RPL15 – Large ribosomal subunit protein uL15c in Arabidopsis thaliana

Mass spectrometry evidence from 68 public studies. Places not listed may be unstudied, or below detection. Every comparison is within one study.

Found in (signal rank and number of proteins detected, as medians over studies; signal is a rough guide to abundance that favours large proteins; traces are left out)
- whole plant | no. 280 of 4800 (4 studies, 63 to 580)
- shoot | no. 280 of 4100 (4 studies, 210 to 410)
- leaf | no. 220 of 2100 (17 studies, middle half 160 to 360)
- seedling | no. 320 of 3800 (19 studies, middle half 210 to 540)
- rosette | no. 280 of 2500 (5 studies, 240 to 300)
- seedling (Arabidopsis thaliana with Actinacidiphila bryophytorum) | no. 460 of 2400 (1 study)
- seedling (Arabidopsis thaliana with Actinacidiphila cocklensis) | no. 490 of 2400 (1 study)
- leaf epidermis | no. 1300 of 3700 (1 study)
- seed | no. 2000 of 7800 (1 study)
- leaf epidermis (Arabidopsis thaliana with Fusarium graminearum) | no. 1400 of 3600 (1 study)
- mature pollen | no. 1500 of 3700 (1 study)
- embryo | no. 1200 of 1900 (1 study)
- cell suspension culture | no. 2800 of 4800 (1 study)

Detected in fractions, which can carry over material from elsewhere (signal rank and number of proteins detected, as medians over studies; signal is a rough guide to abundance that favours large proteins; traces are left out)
- seed, monosomes | no. 240 of 6300 (1 study)
- chloroplasts | no. 200 of 3700 (1 study)
- leaf, cell wall | no. 190 of 2300 (1 study)
- leaf, soluble fraction | no. 180 of 2000 (2 studies, 150 to 210)
- leaf, thylakoid membranes | no. 140 of 1100 (3 studies, 130 to 240)
- leaf, membranes | no. 210 of 2000 (2 studies, 150 to 270)
- shoot, thylakoids | no. 330 of 2600 (1 study)
- cotyledon, soluble fraction | no. 360 of 1800 (1 study)
- leaf, chloroplasts | no. 330 of 1400 (1 study)
- leaf nuclei, nuclear extract | no. 360 of 1600 (1 study)
- seed, polysomes | no. 1400 of 5300 (1 study)

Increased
- rosette leaves of Arabidopsis thaliana Col-0 plants; combined high light and chilling stress (72 h) vs control conditions, in Col-0: 2.7× (n=3)
- seeds of Arabidopsis thaliana Col-0; 48 h vs 26 h after imbibition: 8.1× (n=3)
- seeds of Arabidopsis thaliana Col-0; 72 h vs 48 h after imbibition: 3.5× (n=3)
- seedlings of Arabidopsis thaliana Col-0; clpc1 mutant vs wild type: 1.9× (n=3)
- whole seedlings of Arabidopsis thaliana Col-0 grown 3 days in the dark; 24 h white light vs 0 h (etiolated): 4.8× (n=3)
- whole seedlings of Arabidopsis thaliana Col-0 grown 3 days in the dark; 48 h white light vs 0 h (etiolated): 6.3× (n=3)
- whole seedlings of Arabidopsis thaliana Col-0 grown 3 days in the dark; 72 h white light vs 0 h (etiolated): 10× (n=3)
- whole seedlings of Arabidopsis thaliana Col-0 grown 3 days in the dark; 96 h white light vs 0 h (etiolated): 10× (n=3)
- Arabidopsis thaliana cell suspension cultures; light-grown vs dark-grown: 1.9× (n=4)

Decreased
- rosette leaves of hydroponically grown Arabidopsis thaliana Col-0 plants; iron deficiency vs control: 1.5× (n=4)
- rosette leaves of hydroponically grown Arabidopsis thaliana Col-0 plants; simultaneous copper and iron deficiency vs control: 1.7× (n=4)
- seeds of Arabidopsis thaliana accession Cvi-0 vs seeds of Arabidopsis thaliana accession Col-0; Cvi-0 vs Col-0, imbibed seeds, monosomal fraction: 5.6× (n=3)
- 3-day-old Arabidopsis thaliana seedlings; heterozygous uS10c deletion vs wild type: 1.5× (n=3)
- 3-day-old Arabidopsis thaliana seedlings; bpg2 mutant with heterozygous uS10c deletion vs wild type: 2.9× (n=3)
- seedlings of Arabidopsis thaliana Col-0; 150 mM NaCl for 2 days vs untreated, in Col-0: 5.7× (n=3)
- seedlings of Arabidopsis thaliana bes1-D mutant; 150 mM NaCl for 2 days vs untreated, in bes1-D: 5.4× (n=3)
- 6-day-old Arabidopsis thaliana Col-0 seedlings; lincomycin vs untreated, in Col-0: 69× (n=3)
- 6-day-old Arabidopsis thaliana gun1-102 mutant seedlings; lincomycin vs untreated, in gun1-102 mutant: 66× (n=3)
- whole Arabidopsis thaliana plants; var1-1 mutant vs wild type, under cold stress at 12 °C: 2.5× (n=3)
- Arabidopsis thaliana Col-0 plants; nitrogen starvation vs control with nitrogen: 2.2× (n=4)
- Arabidopsis thaliana plants; nitrogen starvation vs control with nitrogen, in atg5 knockout: 3.4× (n=4)
- Arabidopsis thaliana plants; nitrogen starvation vs control with nitrogen, in atg7 knockout: 4.2× (n=4)
- Arabidopsis thaliana plants; nitrogen starvation vs control with nitrogen, in atg8 nine-gene mutant: 3× (n=4)

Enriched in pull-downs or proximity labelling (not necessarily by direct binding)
- oligo(dT) RNA interactome capture pull-downs from leaves of mature Arabidopsis thaliana Col-0 plants; UV crosslinked vs non-crosslinked oligo(dT) capture: 3× (n=4)
- anti-GFP pull-downs from leaves of adult Arabidopsis thaliana plants inoculated with Pseudomonas syringae pv. tomato DC3000 (HopZ1a); YFP-RH3 pull-down vs untransformed control, Pst DC3000 (HopZ1a) inoculated: 3.1× (n=3)
- streptavidin pull-downs of biotinylated proteins from Arabidopsis thaliana seedlings expressing TurboID; ERC1-TurboID pull-down vs TurboID alone: 6.4× (n=3)